== Proteins in a mild native lysate of human HEK293 cells (1 to 286 of 4303) ==

Human embryonic kidney HEK293 cells were lysed under gentle, non-denaturing detergent conditions meant to keep protein complexes intact. The lysate was cleared by ultracentrifugation to remove insoluble material, and an unfractionated portion was digested and measured by data-independent (SWATH) mass spectrometry. This sample served as the input reference for a size-exclusion chromatography study of protein complexes.

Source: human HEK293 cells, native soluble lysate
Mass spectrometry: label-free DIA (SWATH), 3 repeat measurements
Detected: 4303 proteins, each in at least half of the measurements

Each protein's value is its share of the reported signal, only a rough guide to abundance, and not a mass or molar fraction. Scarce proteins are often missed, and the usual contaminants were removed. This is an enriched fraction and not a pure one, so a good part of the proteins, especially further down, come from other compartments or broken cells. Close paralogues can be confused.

rank	symbol	description	abundance (%)
1	ENO1	Alpha-enolase	1.3
2	HSPD1	60 kDa heat shock protein, mitochondrial	1.2
3	PKM	Pyruvate kinase PKM	1.2
4	GAPDH	Glyceraldehyde-3-phosphate dehydrogenase	1.1
5	CKB	Creatine kinase B-type	0.99
6	EEF2	Elongation factor 2	0.9
7	FASN	Fatty acid synthase	0.86
8	HSPA8	Heat shock cognate 71 kDa protein	0.77
9	P08107		0.76
10	TPI1	Triosephosphate isomerase	0.73
11	LDHB	L-lactate dehydrogenase B chain	0.73
12	HSP90B1	Endoplasmin	0.64
13	ALDOA	Fructose-bisphosphate aldolase A	0.62
14	ATP5F1B	ATP synthase F(1) complex subunit beta, mitochondrial	0.61
15	PRDX1	Peroxiredoxin-1	0.6
16	ACTG1	Actin, cytoplasmic 2	0.58
17	PRKDC	DNA-dependent protein kinase catalytic subunit	0.55
18	EEF1A1P5	Putative elongation factor 1-alpha-like 3	0.54
19	HSP90AA1	Heat shock protein HSP 90-alpha	0.49
20	HSPA9	Stress-70 protein, mitochondrial	0.49
21	HSPE1	10 kDa heat shock protein, mitochondrial	0.48
22	CCT8	T-complex protein 1 subunit theta	0.47
23	PPIA	Peptidyl-prolyl cis-trans isomerase A	0.47
24	PDIA3	Protein disulfide-isomerase A3	0.45
25	MDH2	Malate dehydrogenase, mitochondrial	0.45
26	ATP5F1A	ATP synthase F(1) complex subunit alpha, mitochondrial	0.42
27	YWHAE	14-3-3 protein epsilon	0.41
28	GPI	Glucose-6-phosphate isomerase	0.38
29	CCT2	T-complex protein 1 subunit beta	0.38
30	HSPA5	Endoplasmic reticulum chaperone BiP	0.37
31	MIF	Macrophage migration inhibitory factor	0.36
32	HNRNPK	Heterogeneous nuclear ribonucleoprotein K	0.34
33	LDHA	L-lactate dehydrogenase A chain	0.34
34	VCP	Transitional endoplasmic reticulum ATPase	0.34
35	UBA1	Ubiquitin-like modifier-activating enzyme 1	0.33
36	DYNC1H1	Cytoplasmic dynein 1 heavy chain 1	0.33
37	FLNA	Filamin-A	0.32
38	P4HB	Protein disulfide-isomerase	0.32
39	CCT3	T-complex protein 1 subunit gamma	0.31
40	ACTBL2	Beta-actin-like protein 2	0.31
41	KPNB1	Importin subunit beta-1	0.3
42	CSE1L	Exportin-2	0.3
43	EEF1G	Elongation factor 1-gamma	0.3
44	PRDX3	Thioredoxin-dependent peroxide reductase, mitochondrial	0.3
45	PRDX6	Peroxiredoxin-6	0.29
46	PARP1	Poly [ADP-ribose] polymerase 1	0.29
47	SHMT2	Serine hydroxymethyltransferase, mitochondrial	0.29
48	PGK1	Phosphoglycerate kinase 1	0.29
49	ACLY	ATP-citrate synthase	0.29
50	CCT5	T-complex protein 1 subunit epsilon	0.28
51	MTHFD1	C-1-tetrahydrofolate synthase, cytoplasmic	0.28
52	TUBB8	Tubulin beta-8 chain	0.27
53	TUBB	Tubulin beta chain	0.27
54	HSP90AB1	Heat shock protein HSP 90-beta	0.27
55	POTEI	POTE ankyrin domain family member I	0.26
56	GANAB	Neutral alpha-glucosidase AB	0.26
57	PFN1	Profilin-1	0.26
58	PHB1	Prohibitin 1	0.25
59	NCL	Nucleolin	0.25
60	MYH9	Myosin-9	0.25
61	CALR	Calreticulin	0.25
62	XRCC6	X-ray repair cross-complementing protein 6	0.25
63	STIP1	Stress-induced-phosphoprotein 1	0.24
64	CANX	Calnexin	0.23
65	RAN	GTP-binding nuclear protein Ran	0.23
66	CCT4	T-complex protein 1 subunit delta	0.23
67	TCP1	T-complex protein 1 subunit alpha	0.23
68	PDIA4	Protein disulfide-isomerase A4	0.22
69	GOT2	Aspartate aminotransferase, mitochondrial	0.22
70	LRPPRC	Leucine-rich PPR motif-containing protein, mitochondrial	0.22
71	UCHL1	Ubiquitin carboxyl-terminal hydrolase isozyme L1	0.21
72	AHCY	Adenosylhomocysteinase	0.21
73	CS	Citrate synthase, mitochondrial	0.21
74	PA2G4	Proliferation-associated protein 2G4	0.21
75	YWHAZ	14-3-3 protein zeta/delta	0.21
76	PCNA	Proliferating cell nuclear antigen	0.21
77	RPSA	Small ribosomal subunit protein uS2	0.21
78	GCN1	Stalled ribosome sensor GCN1	0.21
79	CLTC	Clathrin heavy chain 1	0.2
80	IARS1	Isoleucine--tRNA ligase, cytoplasmic	0.2
81	KHSRP	Far upstream element-binding protein 2	0.2
82	GLO1	Lactoylglutathione lyase	0.2
83	GART	Trifunctional purine biosynthetic protein adenosine-3	0.2
84	TUFM	Elongation factor Tu, mitochondrial	0.2
85	FKBP4	Peptidyl-prolyl cis-trans isomerase FKBP4	0.2
86	PHGDH	D-3-phosphoglycerate dehydrogenase	0.2
87	TRIM28	Transcription intermediary factor 1-beta	0.19
88	PARK7	Parkinson disease protein 7	0.19
89	IPO5	Importin-5	0.18
90	ATIC	Bifunctional purine biosynthesis protein ATIC	0.18
91	CAND1	Cullin-associated NEDD8-dissociated protein 1	0.17
92	HSPA4	Heat shock 70 kDa protein 4	0.17
93	RPS3	Small ribosomal subunit protein uS3	0.17
94	PRDX2	Peroxiredoxin-2	0.17
95	PHB2	Prohibitin-2	0.17
96	PDIA6	Protein disulfide-isomerase A6	0.17
97	PTGES3	Prostaglandin E synthase 3	0.17
98	SET	Protein SET	0.17
99	PPIB	Peptidyl-prolyl cis-trans isomerase B	0.16
100	PEBP1	Phosphatidylethanolamine-binding protein 1	0.16
101	PPA1	Inorganic pyrophosphatase	0.16
102	EPRS1	Bifunctional glutamate/proline--tRNA ligase	0.16
103	MYH10	Myosin-10	0.16
104	ACTN4	Alpha-actinin-4	0.16
105	PGD	6-phosphogluconate dehydrogenase, decarboxylating	0.15
106	OAT	Ornithine aminotransferase, mitochondrial	0.15
107	NASP	Nuclear autoantigenic sperm protein	0.15
108	VCL	Vinculin	0.15
109	YARS1	Tyrosine--tRNA ligase, cytoplasmic	0.15
110	FLNB	Filamin-B	0.15
111	CCT7	T-complex protein 1 subunit eta	0.15
112	EIF4A1	Eukaryotic initiation factor 4A-I	0.15
113	HSPA7	Putative heat shock 70 kDa protein 7	0.15
114	SSB	Lupus La protein	0.15
115	TLN1	Talin-1	0.15
116	TKT	Transketolase	0.15
117	ANXA6	Annexin A6	0.15
118	TUBA8	Tubulin alpha-8 chain	0.14
119	C1QBP	Complement component 1 Q subcomponent-binding protein, mitochondrial	0.14
120	XRCC5	X-ray repair cross-complementing protein 5	0.14
121	SND1	Staphylococcal nuclease domain-containing protein 1	0.14
122	HSPA6	Heat shock 70 kDa protein 6	0.14
123	ANXA5	Annexin A5	0.14
124	AK2	Adenylate kinase 2, mitochondrial	0.14
125	PAICS	Bifunctional phosphoribosylaminoimidazole carboxylase/phosphoribosylaminoimidazole succinocarboxamide synthetase	0.14
126	SLC25A3	Solute carrier family 25 member 3	0.13
127	TAGLN2	Transgelin-2	0.13
128	GDI2	Rab GDP dissociation inhibitor beta	0.13
129	FUBP1	Far upstream element-binding protein 1	0.13
130	NUDC	Nuclear migration protein nudC	0.13
131	RUVBL2	RuvB-like 2	0.13
132	MCM3	DNA replication licensing factor MCM3	0.13
133	EIF4G1	Eukaryotic translation initiation factor 4 gamma 1	0.13
134	PRKCSH	Glucosidase 2 subunit beta	0.13
135	CFL1	Cofilin-1	0.13
136	VDAC1	Non-selective voltage-gated ion channel VDAC1	0.12
137	ALDH18A1	Delta-1-pyrroline-5-carboxylate synthase	0.12
138	NPM1	Nucleophosmin	0.12
139	HSD17B10	3-hydroxyacyl-CoA dehydrogenase type-2	0.12
140	PGAM1	Phosphoglycerate mutase 1	0.12
141	RUVBL1	RuvB-like 1	0.12
142	MDH1	Malate dehydrogenase, cytoplasmic	0.12
143	TARS1	Threonine--tRNA ligase 1, cytoplasmic	0.12
144	LARS1	Leucine--tRNA ligase, cytoplasmic	0.12
145	XPO1	Exportin-1	0.12
146	RPN1	Dolichyl-diphosphooligosaccharide--protein glycosyltransferase subunit 1	0.12
147	RAB7A	Ras-related protein Rab-7a	0.12
148	RACK1	Small ribosomal subunit protein RACK1	0.11
149	EIF3A	Eukaryotic translation initiation factor 3 subunit A	0.11
150	MCM4	DNA replication licensing factor MCM4	0.11
151	TRAP1	Heat shock protein 75 kDa, mitochondrial	0.11
152	RPS18	Small ribosomal subunit protein uS13	0.11
153	VARS1	Valine--tRNA ligase	0.11
154	IQGAP1	Ras GTPase-activating-like protein IQGAP1	0.11
155	NME1	Nucleoside diphosphate kinase A	0.11
156	DDB1	DNA damage-binding protein 1	0.11
157	MCM6	DNA replication licensing factor MCM6	0.11
158	LTA4H	Leukotriene A-4 hydrolase	0.11
159	ECHS1	Enoyl-CoA hydratase, mitochondrial	0.1
160	ACAT1	Acetyl-CoA acetyltransferase, mitochondrial	0.1
161	MCM7	DNA replication licensing factor MCM7	0.1
162	EIF5AL1	Eukaryotic translation initiation factor 5A-1-like	0.1
163	PCBP2	Poly(rC)-binding protein 2	0.1
164	PPP2R1A	Serine/threonine-protein phosphatase 2A 65 kDa regulatory subunit A alpha isoform	0.1
165	IRS4	Insulin receptor substrate 4	0.1
166	PLS3	Plastin-3	0.1
167	HNRNPU	Heterogeneous nuclear ribonucleoprotein U	0.1
168	ISYNA1	Inositol-3-phosphate synthase 1	0.1
169	CAD	Multifunctional protein CAD	0.1
170	ATP1A1	Sodium/potassium-transporting ATPase subunit alpha-1	0.1
171	SPTAN1	Spectrin alpha chain, non-erythrocytic 1	0.1
172	HYOU1	Hypoxia up-regulated protein 1	0.1
173	VDAC2	Non-selective voltage-gated ion channel VDAC2	0.098
174	PSAT1	Phosphoserine aminotransferase	0.098
175	RARS1	Arginine--tRNA ligase, cytoplasmic	0.097
176	BSG	Basigin	0.096
177	RPS9	Small ribosomal subunit protein uS4	0.096
178	RPL4	Large ribosomal subunit protein uL4	0.096
179	HPRT1	Hypoxanthine-guanine phosphoribosyltransferase	0.095
180	MCM5	DNA replication licensing factor MCM5	0.094
181	EEF1B2	Elongation factor 1-beta	0.094
182	IMPDH2	Inosine-5'-monophosphate dehydrogenase 2	0.093
183	LRRC59	Leucine-rich repeat-containing protein 59	0.093
184	AARS1	Alanine--tRNA ligase, cytoplasmic	0.092
185	NPEPPS	Puromycin-sensitive aminopeptidase	0.092
186	LBR	Delta(14)-sterol reductase LBR	0.092
187	LMAN2	Vesicular integral-membrane protein VIP36	0.091
188	UBA2	SUMO-activating enzyme subunit 2	0.091
189	BCAP31	B-cell receptor-associated protein 31	0.09
190	DARS1	Aspartate--tRNA ligase, cytoplasmic	0.09
191	HSPH1	Heat shock protein 105 kDa	0.09
192	CCT6A	T-complex protein 1 subunit zeta	0.09
193	NONO	Non-POU domain-containing octamer-binding protein	0.09
194	HNRNPM	Heterogeneous nuclear ribonucleoprotein M	0.089
195	ALDH7A1	Alpha-aminoadipic semialdehyde dehydrogenase	0.089
196	RPS3A	Small ribosomal subunit protein eS1	0.089
197	DDX1	ATP-dependent RNA helicase DDX1	0.088
198	COX4I1	Cytochrome c oxidase subunit 4 isoform 1, mitochondrial	0.088
199	GTF2I	General transcription factor II-I	0.088
200	RAB11B	Ras-related protein Rab-11B	0.088
201	MAPRE1	Microtubule-associated protein RP/EB family member 1	0.088
202	RPL6	Large ribosomal subunit protein eL6	0.088
203	NACA	Nascent polypeptide-associated complex subunit alpha, muscle-specific form	0.087
204	EIF3B	Eukaryotic translation initiation factor 3 subunit B	0.087
205	CALU	Calumenin	0.086
206	YWHAB	14-3-3 protein beta/alpha	0.086
207	HSD17B4	Peroxisomal multifunctional enzyme type 2	0.085
208	GSTO1	Glutathione S-transferase omega-1	0.085
209	HUWE1	E3 ubiquitin-protein ligase HUWE1	0.084
210	RANBP1	Ran-specific GTPase-activating protein	0.083
211	CTPS1	CTP synthase 1	0.083
212	RPS25	Small ribosomal subunit protein eS25	0.083
213	YWHAQ	14-3-3 protein theta	0.083
214	KRT8	Keratin, type II cytoskeletal 8	0.083
215	RANGAP1	Ran GTPase-activating protein 1	0.082
216	ACO2	Aconitate hydratase, mitochondrial	0.082
217	EEF1D	Elongation factor 1-delta	0.082
218	RPLP2	Large ribosomal subunit protein P2	0.082
219	SUB1	Activated RNA polymerase II transcriptional coactivator p15	0.082
220	RPS2	Small ribosomal subunit protein uS5	0.082
221	NSUN2	RNA cytosine C(5)-methyltransferase NSUN2	0.082
222	DDX39B	Spliceosome RNA helicase DDX39B	0.082
223	RCC2	Protein RCC2	0.081
224	KIF5B	Kinesin-1 heavy chain	0.081
225	TUBA3E	Tubulin alpha-3E chain	0.081
226	SF3A1	Splicing factor 3A subunit 1	0.081
227	CKAP4	Cytoskeleton-associated protein 4	0.081
228	ATP2A2	Sarcoplasmic/endoplasmic reticulum calcium ATPase 2	0.081
229	DLD	Dihydrolipoyl dehydrogenase, mitochondrial	0.08
230	NAP1L1	Nucleosome assembly protein 1-like 1	0.08
231	PCBP1	Poly(rC)-binding protein 1	0.079
232	HK1	Hexokinase-1	0.079
233	QARS1	Glutamine--tRNA ligase	0.079
234	ALDH2	Aldehyde dehydrogenase, mitochondrial	0.078
235	MCM2	DNA replication licensing factor MCM2	0.078
236	OLA1	Obg-like ATPase 1	0.078
237	HMGB1	High mobility group protein B1	0.078
238	ASNS	Asparagine synthetase [glutamine-hydrolyzing]	0.078
239	PSMA5	Proteasome subunit alpha type-5	0.077
240	SERBP1	SERPINE1 mRNA-binding protein 1	0.077
241	STRAP	Serine-threonine kinase receptor-associated protein	0.077
242	ETFB	Electron transfer flavoprotein subunit beta	0.077
243	IMMT	MICOS complex subunit MIC60	0.076
244	SLC25A5	ADP/ATP translocase 2	0.076
245	DUT	Deoxyuridine 5'-triphosphate nucleotidohydrolase, mitochondrial	0.076
246	P62158		0.076
247	STMN1	Stathmin	0.076
248	DDX46	Probable ATP-dependent RNA helicase DDX46	0.075
249	ATP5PO	ATP synthase peripheral stalk subunit OSCP, mitochondrial	0.075
250	RPS16	Small ribosomal subunit protein uS9	0.075
251	PSMC2	26S proteasome regulatory subunit 7	0.075
252	UQCRC1	Cytochrome b-c1 complex subunit 1, mitochondrial	0.075
253	ANXA2P2	Putative annexin A2-like protein	0.074
254	SF3B1	Splicing factor 3B subunit 1	0.074
255	TALDO1	Transaldolase	0.074
256	PSMC3	26S proteasome regulatory subunit 6A	0.073
257	ACTG2	Actin, gamma-enteric smooth muscle	0.073
258	HINT1	Adenosine 5'-monophosphoramidase HINT1	0.073
259	PSMD1	26S proteasome non-ATPase regulatory subunit 1	0.072
260	PSMB1	Proteasome subunit beta type-1	0.071
261	TPR	Nucleoprotein TPR	0.071
262	PSMD2	26S proteasome non-ATPase regulatory subunit 2	0.071
263	COPA	Coatomer subunit alpha	0.071
264	TBCA	Tubulin-specific chaperone A	0.07
265	GLRX3	Glutaredoxin-3	0.07
266	APEX1	DNA repair nuclease/redox regulator APEX1	0.07
267	AIFM1	Apoptosis-inducing factor 1, mitochondrial	0.069
268	NME2	Nucleoside diphosphate kinase B	0.069
269	APRT	Adenine phosphoribosyltransferase	0.069
270	NARS1	Asparagine--tRNA ligase, cytoplasmic	0.068
271	CAP1	Adenylyl cyclase-associated protein 1	0.068
272	HDLBP	Vigilin	0.068
273	CKAP5	Cytoskeleton-associated protein 5	0.068
274	TXN	Thioredoxin	0.068
275	PSMA1	Proteasome subunit alpha type-1	0.068
276	RHOC	Rho-related GTP-binding protein RhoC	0.068
277	PDCD6IP	Programmed cell death 6-interacting protein	0.068
278	RPS19	Small ribosomal subunit protein eS19	0.068
279	MAP1B	Microtubule-associated protein 1B	0.068
280	NNT	NAD(P) transhydrogenase, mitochondrial	0.067
281	PSMD11	26S proteasome non-ATPase regulatory subunit 11	0.067
282	RPS13	Small ribosomal subunit protein uS15	0.067
283	SSBP1	Single-stranded DNA-binding protein, mitochondrial	0.066
284	RPL7	Large ribosomal subunit protein uL30	0.066
285	RPS5	Small ribosomal subunit protein uS7	0.066
286	USP5	Ubiquitin carboxyl-terminal hydrolase 5	0.066

Glycolytic enzymes such as alpha-enolase, pyruvate kinase, GAPDH and triosephosphate isomerase lead the list, together with chaperones including HSP60, HSC70, HSP90 and the TRiC/CCT chaperonin subunits. Because insoluble material was spun out after mild detergent lysis, chromatin-bound and tightly membrane-embedded proteins are likely under-represented compared with a whole-cell extract.